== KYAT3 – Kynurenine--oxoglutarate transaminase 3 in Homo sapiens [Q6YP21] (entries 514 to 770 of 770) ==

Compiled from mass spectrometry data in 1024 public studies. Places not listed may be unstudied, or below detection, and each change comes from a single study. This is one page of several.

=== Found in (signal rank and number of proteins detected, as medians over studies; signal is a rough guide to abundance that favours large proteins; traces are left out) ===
• blastocyst | #2700 of 5800 (1 study)
• bone marrow plasma cells | #2500 of 4900 (2 studies, 1600 to 3500)
• liver | #2500 of 4900 (15 studies, middle half 2200 to 3000)
• fibroblasts (Homo sapiens with Murine respirovirus) | #3100 of 7300 (1 study)
• HPNE cells | #2500 of 4900 (1 study)
• ME-1 cells | #2800 of 5800 (1 study)
• SIG-M5 cells | #2800 of 5800 (1 study)
• hippocampal graft (Homo sapiens with Mus musculus) | #3200 of 7600 (1 study)
• A549-hACE2 cells (Homo sapiens with Severe acute respiratory syndrome coronavirus 2) | #3000 of 6700 (1 study)
• stem cell-derived islets | #2500 of 4700 (1 study)
• HBEC3-KT cells | #2500 of 4600 (1 study)
• colorectal cancer organoids | #2900 of 6300 (2 studies, 2600 to 3300)
• colon | #2500 of 4600 (4 studies, 2100 to 4200)
• embryoid bodies | #3100 of 7200 (1 study)
• IMR-90 cells | #3200 of 7500 (1 study)
• pleura | #2800 of 5500 (1 study)
• BeWo b30 cells | #2400 of 4000 (1 study)
• PeTa cells | #2200 of 3700 (1 study)
• podocytes | #2000 of 2900 (1 study)
• SW480 cells | #3100 of 6900 (7 studies, 2100 to 4900)
• PNT1A cells | #2700 of 5300 (1 study)
• KM12 cells | #2800 of 5500 (2 studies, 1700 to 3800)
• skull bone marrow | #2500 of 4300 (1 study)
• HepAD38 cells | #2500 of 4400 (1 study)
• pluripotent stem cell-derived neurons | #2400 of 4100 (1 study)
• NCI-H1975 cells | #3300 of 7900 (1 study)
• coronary artery endothelial cells | #2600 of 4800 (2 studies)
• entorhinal cortex | #2600 of 4800 (1 study)
• HT-1080 cells | #3500 of 8500 (2 studies, 2100 to 4800)
• LS174T cells | #2900 of 6000 (1 study)
• CD3+ T cells | #2100 of 3100 (1 study)
• SW620 cells | #3100 of 6800 (3 studies, 2900 to 3200)
• A549 cells | #3100 of 6500 (23 studies, middle half 2600 to 3400)
• RS4;11 cells | #2900 of 5800 (1 study)
• A549 cells (Homo sapiens with Simian adenovirus Y25 with Severe acute respiratory syndrome coronavirus 2) | #3100 of 6400 (1 study)
• myotubes | #2700 of 4800 (1 study)
• colon mucosa | #2600 of 4600 (2 studies)
• Huh7 cells | #3300 of 7400 (9 studies, middle half 3000 to 3900)
• lung microvascular endothelial cells | #2600 of 4600 (1 study)
• cartilage chondrocytes | #2100 of 3100 (1 study)
• SET-2 cells | #3000 of 5900 (1 study)
• AMO-1 cells | #2800 of 5300 (1 study)
• monocytes | #2200 of 3400 (2 studies, 1800 to 2700)
• THP-1 cells (Homo sapiens with Semliki Forest virus) | #2700 of 4900 (1 study)
• KG-1 cells | #3000 of 6000 (1 study)
• jejunal mucosa | #3100 of 6400 (1 study)
• WM239A cells | #3300 of 7200 (1 study)
• C3A cells | #2300 of 3400 (1 study)
• bile duct | #2700 of 4600 (1 study)
• hepatocytes | #2300 of 3500 (7 studies, 1500 to 2600)
• peripheral blood AML blasts | #2900 of 5500 (1 study)
• blood neutrophils | #2500 of 3900 (2 studies, 1900 to 3100)
• rectal cancer | #2500 of 4000 (1 study)
• HLE-B3 cells | #2700 of 4600 (1 study)
• neutrophils | #2500 of 3900 (2 studies, 1900 to 3100)
• peripheral blood leukemia cells | #3000 of 5600 (3 studies, 2600 to 3200)
• luminal progenitor cells | #3000 of 5800 (1 study)
• urothelial tumor cells | #2400 of 3700 (1 study)
• KBM-7 cells | #3400 of 7500 (1 study)
• SKOV3-IP1 cells | #3200 of 6300 (1 study)
• Panc 10.05 cells | #3000 of 5500 (1 study)
• colon cancer cells | #3100 of 6100 (1 study)
• NCI-H929 cells | #3700 of 8500 (1 study)
• CD34+ bone marrow cells | #2600 of 4100 (1 study)
• pancreatic cancer cell lines | #2400 of 3500 (1 study)
• heart | #2700 of 4300 (2 studies, 2600 to 2800)
• colorectal adenoma | #3000 of 5200 (2 studies, 2500 to 3500)
• MAST109 cells | #3800 of 8700 (1 study)
• SiHa cells (Homo sapiens with Human papillomavirus type 16) | #2600 of 3900 (1 study)
• bronchoalveolar lavage fluid | #2800 of 4600 (1 study)
• HMy2.C1R cells | #3700 of 7700 (1 study)
• K029A cells | #3400 of 6600 (1 study)
• urinary bladder | #2800 of 4600 (1 study)
• KCNR cells | #3900 of 8700 (1 study)
• LX-2 cells | #3600 of 7300 (2 studies, 3200 to 4000)
• SU.86.86 cells | #3800 of 7900 (1 study)
• A375 cells | #3400 of 6400 (8 studies, middle half 3300 to 3600)
• meibomian gland carcinoma cells | #2600 of 3800 (1 study)
• LNCaP AI cells | #3500 of 6700 (1 study)
• PEO1 cells | #3400 of 6300 (1 study)
• RC-K8 cells | #3800 of 7800 (1 study)
• Mast97 cells | #4000 of 8700 (1 study)
• lung | #3700 of 7300 (4 studies, 3100 to 3800)
• jejunal enterocytes | #3400 of 6200 (1 study)
• SK-OV-3 cells | #3000 of 4900 (2 studies, 3000 to 3100)
• RPE1 cells | #3100 of 5100 (2 studies, 2800 to 3500)
• HFFF-TERT fibroblasts (Homo sapiens with human cytomegalovirus) | #3300 of 5800 (1 study)
• pelvis | #3200 of 5400 (1 study)
• ovarian tumor | #3800 of 7300 (3 studies, 3100 to 4000)
• intermediate monocytes | #2800 of 4100 (1 study)
• BLM cells | #3900 of 7700 (1 study)
• carotid atherosclerotic plaque | #3000 of 4400 (1 study)
• pancreatic neuroendocrine neoplasm | #3700 of 7000 (1 study)
• pluripotent stem cells | #3400 of 5600 (1 study)
• oral squamous cell carcinoma | #3100 of 4600 (1 study)
• ovarian carcinoma | #3000 of 4400 (1 study)
• medulloblastoma | #4000 of 7700 (2 studies, 3500 to 4600)
• TT cells | #4200 of 8100 (1 study)
• NCI-H2030 cells | #3600 of 6200 (1 study)
• NB4 cells | #3600 of 6000 (1 study)
• EA.hy926 cells | #4200 of 7900 (2 studies)
• HMC3 cells | #4300 of 8100 (2 studies, 3200 to 5300)
• interventricular septum | #3500 of 5400 (1 study)
• lung tumor | #3900 of 6800 (2 studies, 3300 to 4500)
• UM-UC-3 cells | #3400 of 5200 (1 study)
• SK-MEL-2 cells | #3900 of 6600 (1 study)
• A549-ACE2 cells (Homo sapiens with Severe acute respiratory syndrome-related coronavirus) | #3700 of 5700 (1 study)
• vertebra | #3700 of 5700 (1 study)
• KYSE-270 cells | #4600 of 8300 (1 study)
• medulloblastoma tumor | #4600 of 8300 (1 study)
• liver spheroids | #4000 of 5900 (1 study)
• RCC4 cells | #4200 of 6300 (1 study)
• metastatic pancreatic ductal adenocarcinoma tumor | #4500 of 7000 (1 study)
• MD55A3 cells | #5300 of 7700 (1 study)

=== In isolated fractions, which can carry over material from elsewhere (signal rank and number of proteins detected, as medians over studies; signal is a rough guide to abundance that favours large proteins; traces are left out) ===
• adipocytes, mitochondria | #210 of 2000 (1 study)
• MHCC97L cells, culture medium | #310 of 1100 (1 study)
• SH-SY5Y cells, mitochondria | #570 of 3000 (1 study)
• HBEC34-KT cells, culture medium | #750 of 5000 (1 study)
• cerebral cortex, sarkosyl-insoluble fraction | #480 of 1800 (1 study)
• K562 cells, mitochondria | #660 of 3100 (1 study)
• T128 cells, cell surface | #640 of 2800 (1 study)
• LS1034 cells, culture medium | #960 of 5700 (1 study)
• brain, sarkosyl-insoluble fraction | #640 of 2500 (1 study)
• angular gyrus, sarkosyl-insoluble fraction | #1200 of 7500 (1 study)
• blood plasma, depleted of abundant proteins | #840 of 3500 (2 studies, 520 to 1200)
• engineered vascular tissue, soluble extract | #1300 of 8100 (1 study)
• MDA-MB-468 cells, culture medium | #700 of 2400 (1 study)
• angular gyrus, Sarkosyl-soluble fraction | #920 of 4000 (1 study)
• retina, lysis buffer extract | #960 of 4400 (1 study)
• P493-6 cells, membranes | #760 of 2700 (1 study)
• HEK293T cells, mitochondria | #760 of 2700 (2 studies, 700 to 820)
• MDA-MB-231 cells, culture medium | #800 of 3000 (1 study)
• cerebral cortex, synaptoneurosomes | #1100 of 5400 (1 study)
• induced pluripotent stem cells, mitochondria-enriched membranes | #900 of 3300 (1 study)
• HEK293F cells, cytoplasm | #1200 of 5700 (1 study)
• HEK293 cells, mitochondria | #870 of 2900 (3 studies, 400 to 1800)
• kidney organoids, cellular fraction | #1000 of 4100 (1 study)
• Jurkat cells, extracellular vesicles | #1000 of 3600 (1 study)
• white matter, extracellular vesicles | #1000 of 3500 (1 study)
• foreskin fibroblasts, cytoplasm | #1300 of 5900 (1 study)
• IMR-90 cells, insoluble fraction | #1500 of 7300 (1 study)
• engineered vascular tissue, ECM-enriched extract (guanidine) | #1600 of 7800 (1 study)
• fibroblasts, cytosol (Homo sapiens with Murine respirovirus) | #1400 of 5900 (1 study)
• HEK293 cells, soluble fraction | #1200 of 4200 (1 study)
• retinal pigment epithelium, mitochondria-enriched fraction | #1200 of 4100 (1 study)
• fibroblasts, cytosol | #1500 of 6100 (1 study)
• pancreatic cancer cell lines, culture medium | #1200 of 4100 (1 study)
• HEK293T cells, microsomes | #1500 of 6400 (1 study)
• LAPC-4 cells, extracellular vesicles | #1500 of 5600 (1 study)
• SW480 cells, culture medium | #1500 of 5100 (1 study)
• spinal cord, synaptoneurosomes | #1500 of 5500 (1 study)

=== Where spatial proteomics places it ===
• mitochondrion | Flp-In 293 cells, MRC-5 cells, fibroblasts, HEK293 cells, SGBS adipocytes, iNeurons

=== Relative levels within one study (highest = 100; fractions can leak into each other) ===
• SK-BR-3 cells 100, HCC70 cells 59, HCC1954 cells 56, LCC2 cells 52, down to HCC1187 cells 38
• OCI-AML5 cells 100, Mono-Mac-6 cells 98, OCI-AML3 cells 96, MM6 cells 91, down to THP-1 cells 26
• G-361 cells 100, SH-4 cells 96, SK-MEL-3 cells 78, SK-MEL-1 cells 78, down to A375 cells 49
• COR-L24 cells 100, SU.86.86 cells 62, TT cells 49, KYSE-270 cells 34
• HEK293T cells 100, RPE1 cells 80, HCT116 cells 55, U2OS cells 50
• SNU-387 cells 100, Hep3B cells 51, SNU-182 cells 49, PLC/PRF/5 cells 48, down to HLE cells 10
• A431 cells 100, K562 cells 26, Jurkat cells 23, LPS141 cells 22, down to NCI-H2030 cells 7
• SW1990 cells 100, PANC-1 cells 94, MIA PaCa-2 cells 76, AsPC-1 cells 71, down to Panc 10.05 cells 52
• Jurkat cells 100, GAMG cells 77, RKO cells 77, HEK293 cells 66, down to A549 cells 17
• SNU-387 cells 100, Hep3B cells 52, SNU-182 cells 49, PLC/PRF/5 cells 48, down to HLE cells 10
• NCI-H1437 cells culture medium 100, NCI-H23 cells culture medium 78, NCI-H1975 cells culture medium 20
• KURAMOCHI cells 100, A2780 cells 95, NIH:OVCAR-3 cells 71, ES-2 cells 58, down to SK-OV-3 cells 31
• fractions of neural stem cells: cytosol 100, whole 97, nucleus 23
• fractions of HEK293T cells: whole 100, microsomes 61, REEP5-positive ER membrane vesicles 41
• fractions of HEK293T cells: whole 100, microsomes 52, SEC61b-positive ER membrane vesicles 34
• fractions of MDA-MB-231 cells: motile vesicles 100, small extracellular vesicles 93, blebbisomes 60, large extracellular vesicles 49

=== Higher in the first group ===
• p53 and p62 double knockdown vs control shRNA — cultured human cancer cells carrying mutant p53 R273H — 1.8× (n=2)
• 120 days of differentiation vs undifferentiated stem cells — human neocortex-derived neuroepithelial stem cell cultures — 2.3× (n=2)
• rosiglitazone vs solvent control — adipocytes differentiated in culture from stromal vascular fraction cells of human subcutaneous adipose tissue — 2.9× (n=7)
• embryoid body differentiation vs undifferentiated stem cells — embryoid bodies differentiated from human HS980 embryonic stem cells vs human HS980 embryonic stem cells — 1.3× (n=3)
• STIL vs FOXJ1-negative epithelium — laser-microdissected epithelial cells from human fallopian tube lesions and high-grade serous carcinoma — 1.5× (n=8)
• p53 signature vs FOXJ1-negative epithelium — laser-microdissected epithelial cells from human fallopian tube lesions and high-grade serous carcinoma — 1.5× (n=5)
• 10 uM niclosamide vs DMSO — human foreskin fibroblasts (HFF) — quantified only in Niclosamide 10 (n=3, technical repeats)
• ATPAF1, ATPAF2 and FMC1 triple knockout vs wild type — mitoplasts from human HEK293 cells — 1.7× (n=2)
• miR-940 overexpression vs control pre-miR transfection — human HT-1080 fibrosarcoma cells — 1.6× (n=4)
• Inflachromene (5 days) vs untreated — proliferative early-passage human IMR90 lung fibroblasts — 1.6× (n=3)
• serum starvation (0.01% FBS, 1 day) vs complete medium — proliferative early-passage human IMR90 lung fibroblasts — 1.7× (n=3)
• induced hepatocytes vs iPSCs, both control — induced hepatocytes differentiated from human iPSCs in culture vs human induced pluripotent stem cells — 1.8× (n=5)
• day 1 vs day 0 of neuronal differentiation — H9 human embryonic stem cells differentiating into induced neurons by NGN2 induction — 1.5× (n=2)
• day 2 vs day 0 of neuronal differentiation — H9 human embryonic stem cells differentiating into induced neurons by NGN2 induction — 2.2× (n=2)
• day 4 vs day 0 of neuronal differentiation — H9 human embryonic stem cells differentiating into induced neurons by NGN2 induction — 1.8× (n=2)
• day 6 vs day 0 of neuronal differentiation — H9 human embryonic stem cells differentiating into induced neurons by NGN2 induction — 1.5× (n=2)
• day 17 of differentiation vs day 0 — human induced pluripotent stem cells differentiated into keratinocytes in culture — 1.5× (n=5)
• lymphocyte-rich hepatocellular carcinoma vs adjacent normal tissue — formalin-fixed paraffin-embedded liver tissue from patients with hepatocellular carcinoma — 1.7× (n=13)
• MALAT1 knockdown vs negative control — human LM3 hepatocellular carcinoma cells — quantified only in MALAT1 knockdown (n=3)
• 10 nM R1881 vs ethanol vehicle — human LNCaP cells grown in charcoal-stripped serum medium — 1.7× (n=3)
• day 15 of differentiation vs day 0, wild type — human LUHMES cells differentiated towards neurons in culture — 2.7× (n=3)
• palbociclib (7 days) vs DMSO, in serum-containing medium — human MDA-MB-231 breast cancer cells — 1.4× (n=2)
• palbociclib (7 days) vs DMSO, serum-free medium for the last 24 h — human MDA-MB-231 breast cancer cells — 1.5× (n=3)
• E14 (1 µM, 18 h) vs DMSO — human MM.1S multiple myeloma cells — 1.9× (n=4)
• day 21 neural stem cells vs day 0 iPSCs — 3D neural stem cell spheroids derived from human SBAD2 iPSCs by neural induction vs human SBAD2 induced pluripotent stem cells — 1.7× (n=5)
• doxycycline-induced CDS2 knockout vs DMSO vehicle — human OMM2.5 uveal melanoma cells expressing Cas9 with a doxycycline-inducible CDS2 sgRNA — 1.4× (n=3)
• RMC-7977 (168 h) vs DMSO — human PANC-1 pancreatic cancer cells — 1.6× (n=3)
• fragile X syndrome vs control — neurons differentiated from human pluripotent stem cells — 1.6× (n=4)
• day 3 vs day 0 of neuronal induction, 2D culture — human ReNcell neural stem cells differentiated into neurons — 1.6× (n=2)
• day 8 vs day 0 of neuronal induction, 2D culture — human ReNcell neural stem cells differentiated into neurons — 1.7× (n=2)
• day 18 vs day 0 of neuronal induction, 2D culture — human ReNcell neural stem cells differentiated into neurons — 1.6× (n=2)
• aging vs control — human WI-38 fibroblast cells — 1.4×

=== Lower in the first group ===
• 22Rv1 prostate cancer cells vs benign RWPE-1 cells, both in MEM — human 22Rv1 prostate cancer cells vs human RWPE-1 benign prostate epithelial cells — 2.4× (n=3)
• BRAF-inhibitor-resistant A375R vs parental A375, both DMSO-treated — BRAF-inhibitor-resistant human A375R melanoma cells selected with PLX4032 vs human A375 melanoma cells — 1.5× (n=4)
• osteogenic induction for 14 days vs growth medium (day 0), mock control cells — human ASC/TERT1 adipose-derived mesenchymal stem cells carrying an empty vector — 2.1× (n=3)
• osteogenic induction for 14 days vs growth medium (day 0), control shRNA cells — human ASC/TERT1 adipose-derived mesenchymal stem cells carrying a control shRNA vector — 2.1× (n=3)
• EBV infection (2 days) vs uninfected — primary B cells isolated from human peripheral blood and cultured — 1.5× (n=3)
• BT-549 triple-negative breast cancer cells vs non-tumorigenic MCF-10A cells — human BT-549 breast cancer cells vs human MCF-10A breast epithelial cells — 7.9× (n=9)
• neoplastic parenchyma vs histologically healthy acinar parenchyma — microdissected parenchymal regions of pancreas from pancreatic ductal adenocarcinoma patients — 2.1× (n=9)
• chronic heat stress 39 °C for 1 day vs 37 °C, wild type — human HEK293T cells — 1.7× (n=3)
• chronic heat stress 39 °C for 4 days vs 37 °C, wild type — human HEK293T cells — 1.6× (n=3)
• chronic heat stress 39 °C for 4 days vs 37 °C, Hsp90α knockout — human HEK293T cells — 1.7× (n=3)
• testosterone, follistatin and myokine cocktail combined vs untreated — human embryonic stem cell-derived skeletal muscle myotubes (GENEA016 line) differentiated in culture — 1.8× (n=3)
• follistatin vs untreated — human embryonic stem cell-derived skeletal muscle myotubes (GENEA016 line) differentiated in culture — 1.8× (n=3)
• Ngn2-induced neurons (18 days) vs hiPSCs — human hiPSC-derived Ngn2-induced neurons vs human hiPSCs — 2.6× (n=2)
• 9 days of differentiation vs undifferentiated iPSCs — human iPSC-derived NGN2-induced glial-free excitatory neurons (igNeurons) differentiated from iPSCs — 1.5× (n=3)
• day 4 of differentiation vs day 0 iPSCs — human Ff-I01 iPSCs differentiated into hepatocyte-like cells in 2D culture — 1.6× (n=2)
• day 7 of differentiation vs day 0 iPSCs — human Ff-I01 iPSCs differentiated into hepatocyte-like cells in 2D culture — 2.6× (n=3)
• day 9 of differentiation vs day 0 iPSCs — human Ff-I01 iPSCs differentiated into hepatocyte-like cells in 2D culture — 2.2× (n=3)
• day 11 of differentiation vs day 0 iPSCs — human Ff-I01 iPSCs differentiated into hepatocyte-like cells in 2D culture — 2.1× (n=3); this study has 3 more such comparisons
• apical-out suspension culture vs Matrigel culture, both in differentiation medium for 6 days — human jejunal enteroids derived from adult stem cells — 1.6× (n=4)
• chronic BRAF-inhibitor resistant vs parental, both DMSO-treated — human K029A melanoma cells — 1.3× (n=3)
• hepatocellular carcinoma tumor vs adjacent non-tumor tissue — liver tissue from patients with hepatocellular carcinoma — 2.1× (n=124)
• hepatocellular carcinoma tumor vs matched adjacent non-tumor tissue — liver tissue of hepatocellular carcinoma patients — 2.9× (n=8)
• LNCaP prostate cancer cells vs benign RWPE-1 cells, both in MEM — human LNCaP prostate cancer cells vs human RWPE-1 benign prostate epithelial cells — 3.7× (n=3)
• Melbourne Medium vs conventional DMEM, both in 2D culture — human MCF-7 breast cancer cells — 2× (n=4)
• MDA-MB-231 triple-negative breast cancer cells vs non-tumorigenic MCF-10A cells — human MDA-MB-231 breast cancer cells vs human MCF-10A breast epithelial cells — 1.7× (n=9)
• IGF1 supplementation vs none, day 9 of differentiation — primary human myotubes differentiated in culture from skeletal muscle myoblasts in serum-free medium — 1.5× (n=4)
• DNMT3L knockout vs wild type — chromatin-enriched fraction of human H9 naive pluripotent stem cells — 2.8× (n=3)
• acinar cell carcinoma vs normal — formalin-fixed paraffin-embedded pancreas tissue from people — 2.6× (n=9)
• pancreatoblastoma vs normal — formalin-fixed paraffin-embedded pancreas tissue from people — 2.3× (n=9)
• pancreatic ductal adenocarcinoma vs normal — formalin-fixed paraffin-embedded pancreas tissue from people — 2.2× (n=9)
• PC3 prostate cancer cells vs benign RWPE-1 cells, both in MEM — human PC3 prostate cancer cells vs human RWPE-1 benign prostate epithelial cells — 2× (n=3)
• doxycycline-induced EWSR1-FLI1 knockdown vs untreated — human RD-ES Ewing sarcoma cells with doxycycline-inducible EWSR1-FLI1 shRNA — 1.9× (n=3)
• 48 h after enzymatic dissociation vs undissociated monolayer — human induced pluripotent stem cell-derived retinal pigment epithelium monolayers — 1.3× (n=3)
• differentiated vs undifferentiated, wild type — human SH-SY5Y neuroblastoma cells — 1.8× (n=3)
• temozolomide for 6 days vs untreated — human U251 glioblastoma cells under continuous temozolomide treatment — 2.1× (n=5)
• temozolomide for 10 days vs untreated — human U251 glioblastoma cells under continuous temozolomide treatment — 1.6× (n=5)
• etoposide-resistant WERI-ETOR vs parental WERI-RB1 — human WERI-RB1 retinoblastoma cells — 1.6× (n=5)

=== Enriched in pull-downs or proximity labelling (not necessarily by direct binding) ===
• MTS-APEX2 labelling pull-down vs negative control — streptavidin pull-downs of biotin-labelled proteins from human HEK293 cells expressing mitochondrial matrix-targeted APEX2 — quantified only in MTS-APEX2 (n=3)
• wild-type ZFP36L1-APEX2 pull-down vs GFP-APEX2 control — streptavidin pull-downs of APEX2-labelled proteins from human HEK293T cells expressing APEX2 fusion constructs — 2.3× (n=3)

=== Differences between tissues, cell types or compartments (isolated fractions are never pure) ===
• density fraction 7 (mitochondria-enriched EVs) vs fraction 4 (endo-lysosomal-enriched EVs) — extracellular vesicles isolated by density gradient from postmortem brain tissue of individuals with Alzheimer's disease — 1.9× higher (n=8)
• density fraction 8 vs fraction 1 — extracellular vesicles isolated by density gradient from postmortem brain tissue of individuals with Alzheimer's disease — 5× higher (n=5)
• immune-enriched vs tumor-enriched cellular neighborhood — archival FFPE triple-negative breast cancer tissue, laser-microdissected cellular neighborhoods — 1.8× lower (n=4)
• membrane/organelle fraction vs cytosol, resting cells — Homo sapiens CD4+ T cells — 1.8× higher (n=3)
• supermeres vs extracellular vesicle pellet, 2D culture — conditioned medium of human DiFi colorectal cancer cells — quantified only in Supermere 2D (n=3)
• foreskin fibroblasts vs H9 embryonic stem cells — Homo sapiens — 1.4× lower (n=3)
• HCT116 vs HCT15 cells, both with BSA vehicle — Homo sapiens — 3.5× lower (n=6)
• microsomes vs cell lysate — human HEK293T cells expressing cleavable epitope-tagged REEP5 — 1.7× lower (n=3)
• microsomes vs cell lysate — human HEK293T cells expressing cleavable epitope-tagged SEC61b — 2× lower (n=3)
• HepG2 cells vs PH5CH hepatocytes — Homo sapiens — 2× higher (n=3)
• HUVECs vs iPSCs — Homo sapiens — 1.7× lower (n=3)
• KURAMOCHI vs OVSAHO cells — Homo sapiens — 1.7× higher (n=6)
• KURAMOCHI vs CAOV3 cells — Homo sapiens — 2× higher (n=6)
• CD44-negative GLAST-negative oligodendrocyte-like cells vs CD44-positive GLAST-positive astrocyte-like cells — sorted cells of the IDH1-mutant astrocytoma-derived line LGG275 after growth factor withdrawal — 1.6× lower (n=3)
• nucleus vs whole cell input — human neural stem cells — 4.1× lower (n=4)
• nucleus vs cytosol — human neural stem cells — 4× lower (n=4)
• subacromial bursa vs supraspinatus tendon — Homo sapiens — 1.7× higher (n=7)

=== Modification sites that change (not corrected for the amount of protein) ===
• Y80 phosphorylation (Q6YP21): 10% serum (10 min) vs untreated — human DLD-1 cells — 2.9× lower (n=4)